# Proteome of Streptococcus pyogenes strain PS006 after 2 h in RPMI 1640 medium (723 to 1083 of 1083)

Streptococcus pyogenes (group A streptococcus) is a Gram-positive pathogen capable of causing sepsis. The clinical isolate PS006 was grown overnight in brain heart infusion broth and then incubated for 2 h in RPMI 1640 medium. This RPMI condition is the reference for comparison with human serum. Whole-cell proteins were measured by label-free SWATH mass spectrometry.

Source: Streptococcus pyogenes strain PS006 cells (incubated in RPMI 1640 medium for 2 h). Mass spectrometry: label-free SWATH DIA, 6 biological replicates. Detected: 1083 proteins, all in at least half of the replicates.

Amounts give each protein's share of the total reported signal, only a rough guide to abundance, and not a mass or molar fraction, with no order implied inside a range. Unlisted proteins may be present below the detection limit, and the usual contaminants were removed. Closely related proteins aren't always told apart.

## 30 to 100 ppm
id,protein name
alr,Alanine racemase
aroE,Shikimate dehydrogenase (NADP(+))
WP_000728322.1,hypothetical protein
WP_002981964.1,23S rRNA (pseudouridine(1915)-N(3))-methyltransferase RlmH
WP_002982063.1,energy-coupling factor transporter ATPase
WP_002982615.1,MarR family transcriptional regulator
WP_002983550.1,DUF896 family protein
WP_002983746.1,3-deoxy-7-phosphoheptulonate synthase
WP_002983792.1,arginine repressor
WP_002984462.1,hypothetical protein
WP_002984519.1,response regulator transcription factor
WP_002984563.1,cardiolipin synthase
WP_002984641.1,sortase
WP_002985011.1,DUF1149 family protein
WP_002985290.1,DUF1694 domain-containing protein
WP_002985641.1,MBL fold metallo-hydrolase
WP_002985836.1,16S rRNA (cytidine(1402)-2'-O)-methyltransferase
WP_002985996.1,YqeG family HAD IIIA-type phosphatase
WP_002986504.1,deoxynucleoside kinase
WP_002986585.1,metal ABC transporter ATP-binding protein
WP_002987920.1,peroxide-responsive transcriptional repressor PerR
WP_002988904.1,amino acid ABC transporter permease
WP_002989626.1,alkylphosphonate utilization protein
WP_002989802.1,thymidine kinase
WP_002989873.1,bifunctional folylpolyglutamate synthase/dihydrofolate synthase
WP_002990235.1,FtsX-like permease family protein
WP_002990295.1,metal-sulfur cluster assembly factor
WP_002990953.1,HlyC/CorC family transporter
WP_002991432.1,CDP-diacylglycerol--glycerol-3-phosphate 3-phosphatidyltransferase
WP_002991444.1,UTP--glucose-1-phosphate uridylyltransferase HasC
WP_004218945.1,uracil transporter
WP_009881127.1,GAF domain-containing protein
WP_010921912.1,acylphosphatase
WP_010922486.1,bifunctional methylenetetrahydrofolate dehydrogenase/methenyltetrahydrofolate cyclohydrolase
WP_010922691.1,D-tyrosyl-tRNA(Tyr) deacylase
WP_010922721.1,streptodornase B
WP_011017476.1,DUF969 domain-containing protein
WP_011018009.1,DUF1027 domain-containing protein
WP_011054183.1,cysteine desulfurase
WP_011184181.1,nucleotidyltransferase
WP_011184383.1,cysteine desulfurase
WP_011284516.1,HAMP domain-containing histidine kinase
WP_011284557.1,3-oxoacyl-ACP reductase
WP_011284562.1,5'-methylthioadenosine/adenosylhomocysteine nucleosidase
WP_011284572.1,LysM peptidoglycan-binding domain-containing protein
WP_011284655.1,ABC transporter permease
WP_011284662.1,neutral zinc metallopeptidase
WP_011284711.1,amidase
WP_011284740.1,glutamine amidotransferase
WP_011284919.1,LytR family transcriptional regulator
WP_011285024.1,cupin domain-containing protein
WP_011285067.1,type 1 glycerol-3-phosphate oxidase
WP_011285118.1,PTS beta-glucoside transporter subunit IIBCA
WP_011285205.1,DUF3013 family protein
WP_011285333.1,insulinase family protein
WP_014407962.1,hypothetical protein
WP_021340697.1,YhgE/Pip domain-containing protein
WP_021340733.1,ABC transporter ATP-binding protein
WP_021340857.1,phosphoribosylamine--glycine ligase
WP_021340866.1,glycerol kinase
WP_021340888.1,DUF1533 domain-containing protein
WP_021341006.1,deoxyribodipyrimidine photo-lyase
WP_021341097.1,trans-acting positive regulator
WP_023079747.1,serine/threonine transporter SstT
WP_030126543.1,16S rRNA (cytosine(967)-C(5))-methyltransferase RsmB
WP_044564880.1,fibronectin-binding protein SfbI
WP_076612450.1,ABC transporter permease/substrate-binding protein
WP_076638089.1,TatD family deoxyribonuclease

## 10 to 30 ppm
gene or accession,description
acpS,Holo-[acyl-carrier-protein] synthase
aroC,Chorismate synthase
atpA,V-type ATP synthase alpha chain
citD,Citrate lyase acyl carrier protein
fhs2,Formate--tetrahydrofolate ligase 2
M28_Spy0296,Tyrosine recombinase XerD-like
M28_Spy0301,Putative tRNA (cytidine(34)-2'-O)-methyltransferase
M28_Spy0318,UPF0298 protein M28_Spy0318
M28_Spy0638,Ferredoxin--NADP reductase
mutM,Formamidopyrimidine-DNA glycosylase
purM,Phosphoribosylformylglycinamidine cyclo-ligase
recF,DNA replication and repair protein RecF
recX,Regulatory protein RecX
rexB,ATP-dependent helicase/deoxyribonuclease subunit B
rnc,Ribonuclease 3
truB,tRNA pseudouridine synthase B
WP_000715197.1,metal ABC transporter substrate-binding lipoprotein/laminin-binding adhesin Lmb
WP_002840511.1,MarR family transcriptional regulator
WP_002982011.1,YitT family protein
WP_002982188.1,transcriptional regulator Spx
WP_002982243.1,trehalose operon repressor
WP_002982339.1,RidA family protein
WP_002982409.1,transcriptional regulator
WP_002982760.1,PTS lactose/cellobiose transporter subunit IIA
WP_002983304.1,D-alanyl-D-alanine carboxypeptidase family protein
WP_002983310.1,heat-inducible transcriptional repressor HrcA
WP_002983693.1,DUF402 domain-containing protein
WP_002984292.1,hypothetical protein
WP_002984328.1,DUF669 domain-containing protein
WP_002984547.1,lipoate--protein ligase family protein
WP_002984588.1,GntR family transcriptional regulator
WP_002984591.1,putative DNA-binding protein
WP_002984636.1,hypothetical protein
WP_002984715.1,lipase/acylhydrolase
WP_002984743.1,ABC transporter permease
WP_002984836.1,response regulator transcription factor
WP_002984890.1,DnaD domain protein
WP_002985099.1,LysR family transcriptional regulator
WP_002985167.1,DUF2304 domain-containing protein
WP_002985207.1,ABC transporter permease
WP_002985505.1,DUF1934 domain-containing protein
WP_002985536.1,glycosyl hydrolase 25 family protein
WP_002985626.1,methionine adenosyltransferase
WP_002985838.1,DNA replication initiation control protein YabA
WP_002985844.1,DNA polymerase III subunit delta'
WP_002985878.1,methyltransferase domain-containing protein
WP_002985941.1,transcriptional repressor NrdR
WP_002986004.1,ABC transporter permease
WP_002986111.1,dUTP diphosphatase
WP_002986450.1,transcriptional regulator
WP_002987543.1,HicB family protein
WP_002987674.1,septum formation initiator family protein
WP_002987709.1,phosphoribosylglycinamide formyltransferase
WP_002987766.1,HIT family protein
WP_002987923.1,phosphoadenosine phosphosulfate reductase
WP_002987925.1,nuclease
WP_002988132.1,tRNA pseudouridine(38-40) synthase TruA
WP_002988883.1,hypothetical protein
WP_002988900.1,phospho-N-acetylmuramoyl-pentapeptide-transferase
WP_002989091.1,cell division protein FtsQ/DivIB
WP_002989129.1,DUF2140 family protein
WP_002989176.1,DNA polymerase III subunit delta
WP_002989220.1,transcriptional regulator
WP_002989605.1,DUF3862 domain-containing protein
WP_002989705.1,ABC transporter permease
WP_002989731.1,pyridoxamine kinase
WP_002989793.1,nucleoid-associated protein
WP_002989824.1,CYTH domain-containing protein
WP_002989829.1,cysteine desulfurase
WP_002990114.1,cystathionine beta-lyase
WP_002990257.1,bifunctional folylpolyglutamate synthase/dihydrofolate synthase
WP_002990274.1,DUF2142 domain-containing protein
WP_002990284.1,glycosyltransferase
WP_002990461.1,DNA gyrase subunit B
WP_002990469.1,chorismate mutase
WP_002990485.1,DNA-binding protein WhiA
WP_002990512.1,hypothetical protein
WP_002990577.1,prolipoprotein diacylglyceryl transferase
WP_002990820.1,metal-dependent transcriptional regulator
WP_002991019.1,replication initiation and membrane attachment protein
WP_002991154.1,ribosome small subunit-dependent GTPase A
WP_002991405.1,hypothetical protein
WP_002991426.1,energy-coupling factor transporter transmembrane protein EcfT
WP_002991890.1,sensor histidine kinase
WP_002991927.1,PTS beta-glucoside transporter subunit IIBCA
WP_002991995.1,ABC transporter ATP-binding protein
WP_002992274.1,NupC/NupG family nucleoside CNT transporter
WP_002992549.1,nucleoside deaminase
WP_002993300.1,XRE family transcriptional regulator
WP_002994152.1,SsrA-binding protein SmpB
WP_002994668.1,low molecular weight phosphotyrosine protein phosphatase
WP_002995607.1,DUF3114 domain-containing protein
WP_003059460.1,hypothetical protein
WP_009880812.1,alpha/beta hydrolase
WP_009880865.1,fructose-6-phosphate aldolase
WP_009880900.1,amino acid ABC transporter ATP-binding protein
WP_010921802.1,class I SAM-dependent methyltransferase
WP_010922049.1,ABC transporter permease
WP_010922108.1,streptolysin S biosynthesis dehydrogenase SagB
WP_010922165.1,HAMP domain-containing histidine kinase
WP_010922438.1,tRNA1(Val) (adenine(37)-N6)-methyltransferase
WP_010922441.1,UDP-N-acetylmuramoyl-tripeptide--D-alanyl-D-alanine ligase
WP_010922708.1,ABC transporter ATP-binding protein
WP_010922793.1,"L-serine ammonia-lyase, iron-sulfur-dependent, subunit alpha"
WP_011017679.1,thymidylate synthase
WP_011018290.1,RluA family pseudouridine synthase
WP_011054100.1,Holliday junction branch migration DNA helicase RuvB
WP_011054160.1,carbonic anhydrase
WP_011054355.1,RluA family pseudouridine synthase
WP_011054528.1,HAMP domain-containing histidine kinase
WP_011054589.1,hypothetical protein
WP_011184727.1,
WP_011284426.1,pyrroline-5-carboxylate reductase
WP_011284433.1,hypothetical protein
WP_011284456.1,NAD glycohydrolase inhibitor
WP_011284507.1,D-alanyl-D-alanine carboxypeptidase
WP_011284517.1,primosomal protein DnaI
WP_011284519.1,RNA helicase
WP_011284590.1,glycosyltransferase family 4 protein
WP_011284593.1,acetyl-CoA C-acyltransferase
WP_011284617.1,HAD family hydrolase
WP_011284618.1,histidine phosphatase family protein
WP_011284636.1,HAD family phosphatase
WP_011284638.1,MBL fold metallo-hydrolase
WP_011284666.1,DNA primase
WP_011284674.1,class I SAM-dependent rRNA methyltransferase
WP_011284695.1,mevalonate kinase
WP_011284696.1,diphosphomevalonate decarboxylase
WP_011284699.1,"hydroxymethylglutaryl-CoA reductase, degradative"
WP_011284709.1,LysR family transcriptional regulator
WP_011284730.1,AI-2E family transporter
WP_011284744.1,acyl-[acyl-carrier-protein] thioesterase
WP_011284782.1,FAD:protein FMN transferase
WP_011284791.1,diacylglycerol kinase family lipid kinase
WP_011284820.1,phosphate ABC transporter permease PstA
WP_011284823.1,23S rRNA methyltransferase
WP_011284827.1,DUF2130 domain-containing protein
WP_011284828.1,restriction endonuclease subunit S
WP_011284855.1,hypothetical protein
WP_011284864.1,hypothetical protein
WP_011284911.1,recombinase family protein
WP_011284917.1,ClbS/DfsB family four-helix bundle protein
WP_011284922.1,LPXTG cell wall anchor domain-containing protein
WP_011284945.1,cadmium-translocating P-type ATPase
WP_011284946.1,GDSL family lipase
WP_011285034.1,glycoside hydrolase family 1 protein
WP_011285039.1,sensor histidine kinase
WP_011285079.1,YlxQ-related RNA-binding protein
WP_011285080.1,ABC transporter permease
WP_011285083.1,Cof-type HAD-IIB family hydrolase
WP_011285102.1,ATP-dependent DNA helicase RecG
WP_011285120.1,LacI family transcriptional regulator
WP_011285132.1,ATP-dependent RecD-like DNA helicase
WP_011285135.1,hypothetical protein
WP_011285141.1,3'-5' exonuclease
WP_011285147.1,NAD(P)/FAD-dependent oxidoreductase
WP_011285180.1,hypothetical protein
WP_011285198.1,streptokinase
WP_011285213.1,ABC transporter ATP-binding protein
WP_011285217.1,YSIRK signal domain/LPXTG anchor domain surface protein
WP_011285228.1,DUF4298 domain-containing protein
WP_011285234.1,"streptopain, partial"
WP_011285238.1,glycyl radical protein
WP_011285273.1,hypothetical protein
WP_011285322.1,XRE family transcriptional regulator
WP_011285341.1,ParB/RepB/Spo0J family partition protein
WP_011888878.1,threonylcarbamoyl-AMP synthase
WP_014407295.1,DUF2207 domain-containing protein
WP_019418719.1,lantibiotic protection ABC transporter ATP-binding protein
WP_019418763.1,HAMP domain-containing histidine kinase
WP_021340694.1,XRE family transcriptional regulator
WP_021340703.1,CHAP domain-containing protein
WP_021340717.1,DeoR/GlpR transcriptional regulator
WP_021340734.1,Gfo/Idh/MocA family oxidoreductase
WP_021340756.1,N-acetyltransferase
WP_021340803.1,sugar ABC transporter permease
WP_021340854.1,amidophosphoribosyltransferase
WP_021340865.1,Na/Pi cotransporter family protein
WP_021340906.1,aminopeptidase P family protein
WP_021340928.1,VOC family protein
WP_023079718.1,helicase-exonuclease AddAB subunit AddA
WP_023079744.1,peptide ABC transporter substrate-binding protein
WP_023612039.1,hypothetical protein
WP_030126576.1,tRNA epoxyqueuosine(34) reductase QueG
WP_031499440.1,ribosome maturation factor RimP
WP_074375308.1,CCA tRNA nucleotidyltransferase
WP_076638099.1,oxaloacetate decarboxylase subunit alpha
WP_119774122.1,asparaginase
WP_119774139.1,type I restriction-modification system subunit M
WP_129790243.1,DUF979 domain-containing protein
WP_129790244.1,YSIRK-type signal peptide-containing protein
ybeY,Endoribonuclease YbeY

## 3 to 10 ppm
gene or accession,name
dinB,DNA polymerase IV
miaA,tRNA dimethylallyltransferase
rnhC,Ribonuclease HIII
rpiA,Ribose-5-phosphate isomerase A
SpyM50869,Protein ADP-ribosyltransferase
WP_001132273.1,"addiction module toxin, HicA family"
WP_002982104.1,PadR family transcriptional regulator
WP_002982312.1,CtsR family transcriptional regulator
WP_002982359.1,sugar-binding transcriptional regulator
WP_002982833.1,mechanosensitive ion channel family protein
WP_002983387.1,tRNA (guanosine(46)-N7)-methyltransferase TrmB
WP_002983750.1,DUF1912 family protein
WP_002983840.1,DUF910 family protein
WP_002984102.1,YihY/virulence factor BrkB family protein
WP_002984115.1,PaaI family thioesterase
WP_002984171.1,PTS sugar transporter subunit IIB
WP_002984321.1,DNA-binding protein
WP_002984499.1,inositol monophosphatase family protein
WP_002984671.1,4-oxalocrotonate tautomerase
WP_002984985.1,response regulator transcription factor
WP_002985244.1,F0F1 ATP synthase subunit A
WP_002985327.1,exotoxin type C
WP_002985882.1,phosphatase PAP2 family protein
WP_002985902.1,metallophosphoesterase
WP_002985912.1,HD domain-containing protein
WP_002986018.1,SUF system NifU family Fe-S cluster assembly protein
WP_002986560.1,DUF1033 family protein
WP_002986719.1,DNA repair protein RecO
WP_002987917.1,CoA-binding protein
WP_002988183.1,GntR family transcriptional regulator
WP_002988861.1,isoprenylcysteine carboxyl methyltransferase
WP_002989664.1,ABC transporter ATP-binding protein
WP_002989837.1,AI-2E family transporter
WP_002990479.1,GntR family transcriptional regulator
WP_002990656.1,glycosyltransferase
WP_002991094.1,ribosome assembly RNA-binding protein YhbY
WP_002991158.1,ribonuclease M5
WP_002991460.1,copper ABC transporter permease
WP_002991836.1,ABC transporter permease
WP_002992035.1,ribonuclease P protein component
WP_002992543.1,L-ribulose-5-phosphate 3-epimerase
WP_010921981.1,glutaminyl-peptide cyclotransferase
WP_010922775.1,YitT family protein
WP_011017477.1,glycosyltransferase
WP_011017884.1,hypothetical protein
WP_011054147.1,L-ribulose-5-phosphate 4-epimerase
WP_011054725.1,response regulator
WP_011284407.1,5-(carboxyamino)imidazole ribonucleotide synthase
WP_011284428.1,thioredoxin
WP_011284436.1,pilus ancillary protein 1
WP_011284493.1,N-acetylneuraminate lyase
WP_011284603.1,UDP-glucose/GDP-mannose dehydrogenase family protein
WP_011284640.1,bifunctional DnaQ family exonuclease/ATP-dependent helicase
WP_011284727.1,FAD-binding oxidoreductase
WP_011284751.1,sensor histidine kinase
WP_011284798.1,DNA-binding protein
WP_011284808.1,[citrate (pro-3S)-lyase] ligase
WP_011284832.1,cation diffusion facilitator family transporter
WP_011284891.1,LacI family transcriptional regulator
WP_011284908.1,MFS transporter
WP_011284915.1,hypothetical protein
WP_011284916.1,polyketide cyclase
WP_011284949.1,TlyA family RNA methyltransferase
WP_011284950.1,polyprenyl synthetase family protein
WP_011284967.1,sensor histidine kinase
WP_011284981.1,TlpA family protein disulfide reductase
WP_011284994.1,hypothetical protein
WP_011285025.1,class I SAM-dependent methyltransferase
WP_011285035.1,hyaluronidase
WP_011285036.1,GntR family transcriptional regulator
WP_011285163.1,ABC transporter ATP-binding protein
WP_011285176.1,transcriptional regulator
WP_011285187.1,PTS ascorbate transporter subunit IIC
WP_011285212.1,ABC transporter permease
WP_011285225.1,HAMP domain-containing histidine kinase
WP_011285231.1,hypothetical protein
WP_011285252.1,histidine ammonia-lyase
WP_011285274.1,hypothetical protein
WP_011285296.1,CoA pyrophosphatase
WP_011285334.1,insulinase family protein
WP_014407961.1,type II toxin-antitoxin system RelE/ParE family toxin
WP_021340674.1,QVPTGV class sortase B protein-sorting domain-containing protein
WP_021340699.1,DNA mismatch repair endonuclease MutL
WP_021340710.1,YitT family protein
WP_021340864.1,CopY/TcrY family copper transport repressor
WP_021340960.1,polysaccharide lyase
WP_021340973.1,hypothetical protein
WP_030126563.1,D-alanyl-D-alanine carboxypeptidase
xerS,Tyrosine recombinase XerS

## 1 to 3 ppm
id,protein
WP_002984095.1,N-acetyltransferase
WP_002984988.1,GTP pyrophosphokinase family protein
WP_002985439.1,pyridoxal phosphate-dependent aminotransferase
WP_002986100.1,response regulator transcription factor
WP_002992417.1,amino acid ABC transporter permease
WP_002994021.1,amino acid ABC transporter permease
WP_010921923.1,pyruvate formate lyase-activating protein
WP_011284513.1,class I SAM-dependent methyltransferase
WP_011284829.1,FtsX-like permease family protein
WP_021340785.1,23S rRNA (uracil(1939)-C(5))-methyltransferase RlmD
WP_021341005.1,LacI family transcriptional regulator
WP_076638071.1,ABC transporter ATP-binding protein